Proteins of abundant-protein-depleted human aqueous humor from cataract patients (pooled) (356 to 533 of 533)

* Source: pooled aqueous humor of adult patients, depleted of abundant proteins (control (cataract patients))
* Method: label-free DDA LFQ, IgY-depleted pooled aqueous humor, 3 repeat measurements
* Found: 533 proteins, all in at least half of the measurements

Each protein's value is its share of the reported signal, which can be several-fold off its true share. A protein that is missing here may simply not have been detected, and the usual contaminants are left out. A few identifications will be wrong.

rank	gene	protein	abundance (ppm)	detected_in
356	BASP1	Brain acid soluble protein 1	41	3/3
357	SEMA3A	Semaphorin-3A	41	3/3
358	CDH6	Cadherin-6	41	3/3
359	CD163	Scavenger receptor cysteine-rich type 1 protein M130	41	3/3
360	HTRA1	Serine protease HTRA1	41	3/3
361	PROCR	Endothelial protein C receptor	40	2/3
362	BPGM	Bisphosphoglycerate mutase	39	3/3
363	COL2A1	Collagen alpha-1(II) chain	39	3/3
364	SERPINA6	Corticosteroid-binding globulin	39	3/3
365	CLSTN3	Calsyntenin-3	38	3/3
366	CD248	Endosialin	38	2/3
367	NFASC	Neurofascin	38	3/3
368	GAS6	Growth arrest-specific protein 6	37	3/3
369	SPINK4	Serine protease inhibitor Kazal-type 4	36	3/3
370	CNTN4	Contactin-4	36	3/3
371	S100A8	Protein S100-A8	35	3/3
372	PLXDC2	Plexin domain-containing protein 2	35	3/3
373	ANXA2/ANXA2P2	Annexin A2	34	3/3
374	SERPINA5	Plasma serine protease inhibitor	33	3/3
375	PLTP	Phospholipid transfer protein	33	3/3
376	PCSK2	Neuroendocrine convertase 2	33	3/3
377	LCP1	Plastin-2	33	3/3
378	LRP2	Low-density lipoprotein receptor-related protein 2	33	3/3
379	SCGB1A1	Uteroglobin	33	3/3
380	TXN	Thioredoxin	32	2/3
381	CDH13	Cadherin-13	32	3/3
382	CRYAB	Alpha-crystallin B chain	31	3/3
383	CFP	Properdin	31	3/3
384	JUP	Junction plakoglobin	31	3/3
385	DSG2	Desmoglein-2	31	3/3
386	IGKV2-28/IGKV2-40/IGKV2D-28/…	Immunoglobulin kappa variable 2-28	30	3/3
387	ICAM2	Intercellular adhesion molecule 2	30	3/3
388	LSR	Lipolysis-stimulated lipoprotein receptor	30	3/3
389	TNR	Tenascin-R	29	3/3
390	C1QB	Complement C1q subcomponent subunit B	29	3/3
391	LTF	Lactotransferrin	29	3/3
392	DEFA3/DEFA1	Neutrophil defensin 3	27	3/3
393	PRR4	Proline-rich protein 4	27	2/3
394	GRN	Progranulin	26	3/3
395	ADGRL1	Adhesion G protein-coupled receptor L1	26	3/3
396	ANGPTL7	Angiopoietin-related protein 7	26	3/3
397	COL1A1	Collagen alpha-1(I) chain	26	3/3
398	RCN1	Reticulocalbin-1	25	3/3
399	PTPRS	Receptor-type tyrosine-protein phosphatase S	25	3/3
400	FUCA2	Plasma alpha-L-fucosidase	25	3/3
401	PRG4	Proteoglycan 4	25	3/3
402	BCAN	Brevican core protein	24	3/3
403	HYOU1	Hypoxia up-regulated protein 1	24	3/3
404	ADM	Pro-adrenomedullin	24	3/3
405	PLXNB2	Plexin-B2	24	3/3
406	COL4A2	Collagen alpha-2(IV) chain	24	3/3
407	HPD	4-hydroxyphenylpyruvate dioxygenase	24	3/3
408	WFIKKN2	WAP, Kazal, immunoglobulin, Kunitz and NTR domain-containing protein 2	23	3/3
409	GOLM2	Protein GOLM2	22	3/3
410	COMP	Cartilage oligomeric matrix protein	22	3/3
411	NRXN2	Neurexin-2	22	3/3
412	CRYGB	Gamma-crystallin B	22	3/3
413	C1QA	Complement C1q subcomponent subunit A	22	2/3
414	AXL	Tyrosine-protein kinase receptor UFO	22	3/3
415	FCGR3A	Low affinity immunoglobulin gamma Fc region receptor III-A	22	3/3
416	THBS4	Thrombospondin-4	22	3/3
417	LAMP2	Lysosome-associated membrane glycoprotein 2	22	2/3
418	CNTN2	Contactin-2	21	3/3
419	TMEM132A	Transmembrane protein 132A	21	3/3
420	SORCS1	VPS10 domain-containing receptor SorCS1	21	2/3
421	HSPA1L	Heat shock 70 kDa protein 1-like	21	2/3
422	SPOCK3	Testican-3	21	3/3
423	MINPP1	Multiple inositol polyphosphate phosphatase 1	21	2/3
424	TP53I3	Quinone oxidoreductase PIG3	20	2/3
425	EPDR1	Mammalian ependymin-related protein 1	20	3/3
426	EFNB1	Ephrin-B1	20	3/3
427	SEMA3B	Semaphorin-3B	20	3/3
428	ALCAM	CD166 antigen	20	3/3
429	RARRES1	Retinoic acid receptor responder protein 1	19	3/3
430	CANT1	Soluble calcium-activated nucleotidase 1	19	3/3
431	KERA	Keratocan	19	3/3
432	AGA	N(4)-(beta-N-acetylglucosaminyl)-L-asparaginase	19	3/3
433	PRAP1	Proline-rich acidic protein 1	19	3/3
434	RS1	Retinoschisin	18	3/3
435	GALNT10	Polypeptide N-acetylgalactosaminyltransferase 10	18	3/3
436	EFNA5	Ephrin-A5	18	2/3
437	VIM	Vimentin	18	3/3
438	CDH5	Cadherin-5	17	3/3
439	CFHR2	Complement factor H-related protein 2	17	3/3
440	ITIH3	Inter-alpha-trypsin inhibitor heavy chain H3	17	3/3
441	ANXA1	Annexin A1	17	3/3
442	ISLR	Immunoglobulin superfamily containing leucine-rich repeat protein	17	3/3
443	GPNMB	Transmembrane glycoprotein NMB	17	3/3
444	IGF1	Insulin-like growth factor 1	17	3/3
445	COL5A1	Collagen alpha-1(V) chain	16	3/3
446	CLN5	Bis(monoacylglycero)phosphate synthase CLN5	16	3/3
447	EMILIN1	EMILIN-1	16	3/3
448	CFHR1	Complement factor H-related protein 1	16	2/3
449	NENF	Neudesin	16	3/3
450	MEGF9	Multiple epidermal growth factor-like domains protein 9	15	3/3
451	MSLN	Mesothelin	15	2/3
452	ENDOD1	Endonuclease domain-containing 1 protein	15	2/3
453	CST4	Cystatin-S	15	2/3
454	BOC	Brother of CDO	15	2/3
455	SCUBE1	Signal peptide, CUB and EGF-like domain-containing protein 1	15	3/3
456	PPBP	Platelet basic protein	14	3/3
457	SPINK5	Serine protease inhibitor Kazal-type 5	14	3/3
458	CLSTN2	Calsyntenin-2	14	2/3
459	EFNA1	Ephrin-A1	14	3/3
460	C1RL	Complement C1r subcomponent-like protein	14	3/3
461	APOM	Apolipoprotein M	14	2/3
462	MEGF6	Multiple epidermal growth factor-like domains protein 6	14	3/3
463	OPCML	Opioid-binding protein/cell adhesion molecule	13	3/3
464	PI16	Peptidase inhibitor 16	13	2/3
465	MANSC1	MANSC domain-containing protein 1	13	3/3
466	ADAMTSL2	ADAMTS-like protein 2	13	2/3
467	CDH1	Cadherin-1	13	3/3
468	EGFLAM	Pikachurin	13	3/3
469	SPINK1	Serine protease inhibitor Kazal-type 1	12	2/3
470	VCAM1	Vascular cell adhesion protein 1	12	2/3
471	VSTM2B	V-set and transmembrane domain-containing protein 2B	12	2/3
472	ALDH1A1	Aldehyde dehydrogenase 1A1	12	3/3
473	IGHV3-72/IGHV3-15/IGHV3-73	Immunoglobulin heavy variable 3-72	12	2/3
474	ENO2	Gamma-enolase	12	3/3
475	LINGO1	Leucine-rich repeat and immunoglobulin-like domain-containing nogo receptor-interacting protein 1	12	2/3
476	PCSK1	Neuroendocrine convertase 1	11	2/3
477	ADAM10	Disintegrin and metalloproteinase domain-containing protein 10	11	3/3
478	LPA	Apolipoprotein(a)	11	3/3
479	ITGBL1	Integrin beta-like protein 1	11	2/3
480	FSTL4	Follistatin-related protein 4	11	2/3
481	NOTCH2	Neurogenic locus notch homolog protein 2	11	3/3
482	NTRK2	BDNF/NT-3 growth factors receptor	11	2/3
483	HMCN1	Hemicentin-1	10	2/3
484	ESAM	Endothelial cell-selective adhesion molecule	10	2/3
485	PVR	Poliovirus receptor	10	3/3
486	LOXL1	Lysyl oxidase homolog 1	10	3/3
487	GGH	Gamma-glutamyl hydrolase	9.9	2/3
488	CAT	Catalase	9.8	3/3
489	NUCB2	Nucleobindin-2	9.7	2/3
490	CFL1	Cofilin-1	9.3	3/3
491	PTPRK	Receptor-type tyrosine-protein phosphatase kappa	9	3/3
492	PLXDC1	Plexin domain-containing protein 1	9	2/3
493	NGFR	Tumor necrosis factor receptor superfamily member 16	9	3/3
494	RELN	Reelin	8.9	2/3
495	SHBG	Sex hormone-binding globulin	8.5	2/3
496	CDH4	Cadherin-4	8.5	2/3
497	OLFM2	Noelin-2	8	2/3
498	ADGRL3	Adhesion G protein-coupled receptor L3	7.9	2/3
499	PTPRJ	Receptor-type tyrosine-protein phosphatase eta	7.2	3/3
500	COL11A1	Collagen alpha-1(XI) chain	7.2	3/3
501	HEXA	Beta-hexosaminidase subunit alpha	7.2	2/3
502	SIRPB1/SIRPA/SIRPG	Signal-regulatory protein beta-1 isoform 3	7.1	2/3
503	LMNA	Prelamin-A/C	7.1	3/3
504	SEMA3F	Semaphorin-3F	7.1	3/3
505	BTN2A2/BTN2A1	Butyrophilin subfamily 2 member A2	6.9	3/3
506	CBR1	Carbonyl reductase [NADPH] 1	6.9	3/3
507	FGFBP2	Fibroblast growth factor-binding protein 2	6.8	2/3
508	TMSB10	Thymosin beta-10	6.8	2/3
509	GALNS	N-acetylgalactosamine-6-sulfatase	6.8	3/3
510	NID2	Nidogen-2	6.3	2/3
511	YWHAE	14-3-3 protein epsilon	6.1	2/3
512	SSC5D	Soluble scavenger receptor cysteine-rich domain-containing protein SSC5D	6	3/3
513	TNFRSF12A	Tumor necrosis factor receptor superfamily member 12A	5.9	2/3
514	HEG1	Protein HEG homolog 1	5.9	2/3
515	GAS1	Growth arrest-specific protein 1	5.8	3/3
516	KLK6	Kallikrein-6	5.6	3/3
517	CA14	Carbonic anhydrase 14	5.2	2/3
518	TBCA	Tubulin-specific chaperone A	4.9	2/3
519	EYS	Protein eyes shut homolog	4.9	2/3
520	IGHV3-74/IGHV3-66/IGHV3-30-3/…	Immunoglobulin heavy variable 3-74	4.8	2/3
521	HLA-B	HLA class I histocompatibility antigen, B alpha chain	4.7	3/3
522	GSR	Glutathione reductase, mitochondrial	4.6	2/3
523	BCHE	Cholinesterase	4.4	3/3
524	APOL1	Apolipoprotein L1	4.4	2/3
525	NID1	Nidogen-1	4.2	2/3
526	HSPA8	Heat shock cognate 71 kDa protein	4.2	2/3
527	FOLR1	Folate receptor alpha	4	3/3
528	SLC38A10	Solute carrier family 38 member 10	3.8	2/3
529	GLG1	Golgi apparatus protein 1	3.1	2/3
530	ADAM22	Disintegrin and metalloproteinase domain-containing protein 22	3	2/3
531	SERPINB6	Serpin B6	3	2/3
532	CNTFR	Ciliary neurotrophic factor receptor subunit alpha	2.8	2/3
533	POMGNT1	Protein O-linked-mannose beta-1,2-N-acetylglucosaminyltransferase 1	1.4	2/3